Title: Dhx16 Pre-mRNA-splicing factor ATP-dependent RNA helicase DHX16, Mus musculus

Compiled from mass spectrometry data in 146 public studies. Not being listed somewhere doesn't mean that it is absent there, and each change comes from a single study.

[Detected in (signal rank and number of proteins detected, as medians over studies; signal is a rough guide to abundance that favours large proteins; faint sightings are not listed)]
  MIN6 cells; #1400 of 8300 (1 study)
  activated B cells; #1400 of 7800 (2 studies, 1300 to 1500)
  spleen B cells; #1300 of 5900 (2 studies, 1000 to 1500)
  induced regulatory T cells; #1100 of 3800 (1 study)
  mini-oocytes; #1500 of 6000 (1 study)
  lymph node T cells; #1600 of 7000 (1 study)
  B cells; #1500 of 6000 (3 studies, 1500 to 1800)
  cytotoxic T cells; #1700 of 6600 (5 studies, 1600 to 2600)
  testis; #2100 of 8900 (2 studies, 1800 to 2300)
  Th2 cells; #2100 of 7200 (2 studies, 1400 to 2700)
  blood progenitor cells; #2300 of 8300 (1 study)
  naive CD8+ T cells; #1700 of 4700 (2 studies, 1700 to 1800)
  T cells; #1900 of 5100 (2 studies, 1500 to 2300)
  glomeruli; #2800 of 9700 (1 study)
  spermatogonia; #1900 of 4600 (1 study)
  IMG microglial cells; #2600 of 7700 (2 studies, 2300 to 2800)
  MH22a cells; #2400 of 6300 (1 study)
  hepatoma cells; #2800 of 8600 (1 study)
  CD8+ T cells; #2500 of 6800 (7 studies, 1100 to 3000)
  femur; #2400 of 6200 (1 study)
  embryonic fibroblasts; #2600 of 6800 (7 studies, 1200 to 5300)
  thymus; #2900 of 8000 (1 study)
  CD4+ T cells; #2800 of 7100 (6 studies, 1200 to 3200)
  pelvis; #2600 of 6100 (1 study)
  Ba/F3 cells; #2400 of 5300 (2 studies, 2300 to 2600)
  fibroblasts; #2700 of 6400 (2 studies, 2500 to 2900)
  lineage-negative bone marrow cells; #2200 of 4000 (1 study)
  liver endothelial cells; #2200 of 4100 (1 study)
  mIMCD-3 cells; #2400 of 4700 (1 study)
  podocytes; #3000 of 7400 (1 study)
  blood basophils; #2100 of 3700 (1 study)
  AML cells; #2600 of 5600 (1 study)
  forearm bone; #2800 of 6400 (1 study)
  pre-B cells; #2000 of 3100 (1 study)
  anterior presomitic mesoderm; #3100 of 7500 (1 study)
  posterior presomitic mesoderm; #3100 of 7400 (1 study)
  somites; #3100 of 7500 (1 study)
  marginal zone B cells; #2500 of 4900 (1 study)
  splenic marginal zone B cells; #2600 of 4900 (1 study)
  full-grown oocytes; #2400 of 4200 (1 study)
  small intestine; #2700 of 5200 (1 study)
  mast cells; #3000 of 6600 (1 study)
  ML-1 cells; #3100 of 7000 (1 study)
  retina; #2500 of 4500 (2 studies, 2100 to 3000)
  preCFU-E bone marrow progenitors; #2500 of 4400 (1 study)
  bone marrow-derived macrophages; #3000 of 6300 (2 studies, 2700 to 3300)
  B16 cells; #2900 of 5600 (1 study)
  gastruloids; #2800 of 5000 (1 study)
  preMegE bone marrow progenitors; #2500 of 4200 (1 study)
  embryonic stem cells; #2800 of 5200 (8 studies, middle half 2600 to 3100)
  hematopoietic progenitor cells; #3200 of 6600 (1 study)
  bone marrow neutrophils; #2500 of 4200 (1 study)
  neocortex; #2800 of 5100 (1 study)
  liver sinusoidal endothelial cells; #3200 of 6500 (1 study)
  lung neutrophils; #2500 of 4200 (1 study)
  Hoxb8 progenitor cells; #2800 of 4800 (1 study)
  lung fibroblasts; #3400 of 7100 (1 study)
  forebrain; #3500 of 7600 (1 study)
  BV-2 cells; #3400 of 7100 (2 studies, 3100 to 3700)
  bone marrow; #3600 of 7600 (2 studies, 3000 to 4100)
  KP-1 cells; #2500 of 3600 (1 study)
  kidney medullary cells; #2700 of 4200 (1 study)
  CGR8 cells; #3200 of 6000 (1 study)
  glomerular endothelial cells; #2600 of 4000 (1 study)
  calvaria; #2800 of 4600 (1 study)
  embryo; #3200 of 5700 (1 study)
  KPK cells; #2500 of 3700 (1 study)
  intestinal crypts; #2700 of 4100 (1 study)
  head; #3200 of 5800 (1 study)
  Th17 cells; #3300 of 6000 (1 study)
  spleen; #3600 of 7000 (6 studies, 2500 to 4200)
  NIH-3T3 cells; #3600 of 6800 (1 study)
  intestinal epithelial cells; #3700 of 7300 (1 study)
  brain; #4300 of 9900 (1 study)
  bone marrow monocytes; #2800 of 4100 (1 study)
  cortical neurons; #3900 of 7700 (2 studies, 3200 to 4500)
  microglia; #3600 of 6600 (2 studies, 3200 to 4000)
  kidney glomerulus; #4200 of 8800 (1 study)
  iKras PDAC cells; #3200 of 5100 (1 study)
  LM3 cells; #3400 of 5800 (1 study)
  liver; #3700 of 6500 (14 studies, middle half 3300 to 4100)
  ileum; #3500 of 6100 (1 study)
  brain endothelial cells; #3700 of 6400 (2 studies, 3600 to 3700)
  spinal cord stem cell cultures; #3300 of 4900 (1 study)
  kidney; #4300 of 8200 (3 studies, 2600 to 5200)
  bEnd.3 cells; #3600 of 5600 (1 study)
  primary neurons; #4700 of 9200 (1 study)
  spinal cord neural stem cells; #3600 of 5400 (1 study)
  proximal colon; #3800 of 5900 (1 study)
  distal colon; #3800 of 6000 (1 study)
  NSC-34 cells; #3900 of 6300 (1 study)
  neural progenitor cells; #3900 of 6300 (1 study)
  pluripotent stem cells; #4200 of 7000 (1 study)
  blood myeloid cells; #3900 of 6000 (1 study)
  primary myoblasts; #3900 of 6000 (1 study)
  stomach; #4500 of 7700 (3 studies, 4500 to 5600)
  N9 microglia; #4100 of 6300 (1 study)
  thoracic aorta; #4700 of 7900 (1 study)
  large intestine; #4600 of 7300 (1 study)
  hepatocytes; #4600 of 7100 (2 studies, 4500 to 4600)
  lung; #4700 of 7400 (6 studies, 3400 to 5200)
  peritoneal macrophages; #4600 of 6800 (1 study)
  C2C12 cells; #5000 of 7200 (1 study)

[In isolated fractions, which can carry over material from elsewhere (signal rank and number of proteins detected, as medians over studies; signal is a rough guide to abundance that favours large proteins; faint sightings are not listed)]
  forebrain excitatory neurons, nucleus; #610 of 2100 (1 study)
  embryonic stem cells, chromatin; #1000 of 3900 (4 studies, 950 to 1200)
  early differentiated embryonic stem cells, chromatin; #1100 of 4200 (1 study)

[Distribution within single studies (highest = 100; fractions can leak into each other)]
  microglia 100, BV-2 cells 79, cultured microglia 18

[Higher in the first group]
  wild-type Citrobacter rodentium infection vs uninfected — intestinal epithelial cells isolated from the colon of mice — 1.4-fold (n=2)
  4F mini-oocytes (day 21) vs in vivo fully grown oocytes — oocyte-like cells (mini-oocytes) induced in culture from mouse embryonic stem cells vs fully grown oocytes collected from ovaries of mice — 3.3-fold (n=3)
  8F mini-oocytes (day 21) vs in vivo fully grown oocytes — oocyte-like cells (mini-oocytes) induced in culture from mouse embryonic stem cells vs fully grown oocytes collected from ovaries of mice — 2.7-fold (n=3)

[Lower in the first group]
  4 weeks vs 1 week of age — brain of C57BL/6J mice — 1.9-fold (n=9)
  IgE and IL-4 vs untreated — cultured primary mouse mast cells — 1.6-fold (n=4)
  IgE, IL-4 and IL-33 vs untreated — cultured primary mouse mast cells — 1.7-fold (n=4)
  postnatal day 5 vs day 2 — oocytes isolated from mouse ovaries — 1.8-fold (n=6)

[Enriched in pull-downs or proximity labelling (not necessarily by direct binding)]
  FLAG-Eif4a2 isoform 1 pull-down vs empty FLAG vector — anti-FLAG pull-downs from Eif4a2-knockout mouse embryonic stem cells — quantified only in Eif4a2 iso1 (n=3)
  FLAG-Eif4a2 PTC pull-down vs empty FLAG vector — anti-FLAG pull-downs from Eif4a2-knockout mouse embryonic stem cells — quantified only in Eif4a2 PTC (n=3)
  UV-crosslinked vs non-crosslinked oligo-dT pull-down, normoxia — oligo-dT pull-downs of mRNA-bound proteins from mouse mIMCD-3 cells — quantified only in normoxia crosslinked (n=4)

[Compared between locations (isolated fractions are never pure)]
  kidney vs liver, ZT4 — Mus musculus nuclear extract — 2.3-fold lower (n=3)
  kidney vs liver, ZT7 — Mus musculus nuclear extract — 2.2-fold lower (n=3)
  lung vs liver, ZT7 — Mus musculus nuclear extract — 3-fold lower (n=3)

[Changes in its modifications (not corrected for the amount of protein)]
  S103 and/or S105 phosphorylation (Q05BH3): JAK2 V617F vs wild-type JAK2, both untreated — mouse Ba/F3 pro-B cells expressing JAK2 — 2.1-fold higher (n=4)
  S103 and/or S105 phosphorylation (Q05BH3): EPO vs untreated, wild-type JAK2 — mouse Ba/F3 pro-B cells expressing JAK2 — 1.8-fold higher (n=4)
  S105 phosphorylation (G3X8X0): etoposide (0.5 µM, 4 h) vs untreated — mouse embryonic stem cells grown in SILAC medium — 1.6-fold higher (n=2)
  S143 phosphorylation (Q05BH3): EPO vs untreated, wild-type JAK2 — mouse Ba/F3 pro-B cells expressing JAK2 — quantified only in WT EPO (n=4)
  S153 phosphorylation (G3X8X0): 32 °C vs 37 °C, both in 350 mOsm/l medium — quiescent primary lung fibroblasts from mice, grown to confluence in culture — 1.5-fold higher (n=2)